**Cellobiose**

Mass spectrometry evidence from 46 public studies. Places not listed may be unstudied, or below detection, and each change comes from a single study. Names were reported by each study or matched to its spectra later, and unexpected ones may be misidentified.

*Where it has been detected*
  liver (Mus musculus)	4 studies
  blood serum (Homo sapiens)	3 studies
  blood serum (Mus musculus)	3 studies
  blood plasma (Homo sapiens)	2 studies
  feces (Homo sapiens)	2 studies
  heart (Mus musculus)	2 studies
  bulb (Allium sativum)	1 study
  blood plasma (Bos taurus)	1 study
  uterine fluid (Bos taurus)	1 study
  duodenum (Canis lupus familiaris)	1 study
  ileum (Canis lupus familiaris)	1 study
  colon (Canis lupus familiaris)	1 study
  rectum (Canis lupus familiaris)	1 study
  embryo (Danio rerio)	1 study
  brain (Danio rerio)	1 study
  eye (Danio rerio)	1 study
  fin (Danio rerio)	1 study
  heart (Danio rerio)	1 study
  intestine (Danio rerio)	1 study
  liver (Danio rerio)	1 study
  muscle (Danio rerio)	1 study
  blood serum (Danio rerio)	1 study
  whole body (Drosophila melanogaster)	1 study
  head (Drosophila melanogaster)	1 study
  fruit (Eriobotrya japonica)	1 study
  feces (Felis catus)	1 study
  fruit (Fragaria x ananassa)	1 study
  urine (Homo sapiens)	1 study
  rectal tumor (Homo sapiens)	1 study
  MIA PaCa-2 cells (Homo sapiens)	1 study
  leaf (Lactuca sativa)	1 study
  fruit (Malus domestica)	1 study
  juvenile (Metacarcinus magister)	1 study
  blood plasma (Mirounga angustirostris)	1 study
  kidney (Mus musculus)	1 study
  lung (Mus musculus)	1 study
  bone marrow-derived macrophages (Mus musculus)	1 study
  feces (Mus musculus)	1 study
  cecal contents (Mus musculus with Clostridium sporogenes)	1 study
  feces (Mus musculus with Clostridium sporogenes)	1 study
  urine (Mus musculus)	1 study
  cecal contents (Mus musculus with Bacteroides thetaiotaomicron with Clostridium sporogenes with Escherichia coli)	1 study
  cecal contents (Mus musculus with Bacteroides thetaiotaomicron with Clostridium sporogenes with Escherichia coli with Clostridioides difficile)	1 study
  hippocampus (Mus musculus)	1 study
  hypothalamus (Mus musculus)	1 study
  medulla (Mus musculus)	1 study
  midbrain (Mus musculus)	1 study
  olfactory bulb (Mus musculus)	1 study
  pons (Mus musculus)	1 study
  thalamus (Mus musculus)	1 study
  basal ganglia (Mus musculus)	1 study
  leaf (Ocimum basilicum)	1 study
  whole plant (Oryza sativa)	1 study
  leaf (Panicum maximum)	1 study
  fruit (Prunus armeniaca)	1 study
  leaf (Quercus ilex)	1 study
  leaf (Sisymbrium officinale)	1 study
  fruit (Solanum lycopersicum)	1 study
  feces (Sus scrofa)	1 study
  feces (Sus scrofa with Escherichia coli)	1 study
  wine (Vitis vinifera)	1 study
  leaf (Zea mays)	1 study
  feces (microbial community with Homo sapiens)	1 study
  feces (microbial community with Canis lupus familiaris)	1 study
  cultured cells (microbial community)	1 study

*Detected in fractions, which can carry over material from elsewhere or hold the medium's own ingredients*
  egg, polar extract (Apis mellifera)	1 study
  cultured cells, culture medium (Escherichia coli)	1 study
  lymphoblastoid cell lines, culture medium (Homo sapiens)	1 study
  reactor water, culture medium (microbial community)	1 study

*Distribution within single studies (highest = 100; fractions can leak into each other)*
  Mus musculus: olfactory bulb 100, hippocampus 50, thalamus 46, medulla 44, down to hypothalamus 29

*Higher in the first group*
  37 °C vs 30 °C growth temperature — co-culture of Lentilactobacillus kefiri and Lactobacillus kefiranofaciens cells grown in MRS medium — 1.8× (n=10)

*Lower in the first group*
  clindamycin with synbiotic (days 26-28) vs baseline — feces of healthy adult domestic shorthair cats — 6× (n=8)
  cows with metritis vs matched cows without metritis, on the day of metritis diagnosis — uterine fluid of Holstein dairy cows — 3.6× (n=52)

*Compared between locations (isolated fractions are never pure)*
  leaf vs acorn — Quercus ilex — quantified only in Leaf (n=3)
  root vs leaf — Quercus ilex — quantified only in Leaf (n=3)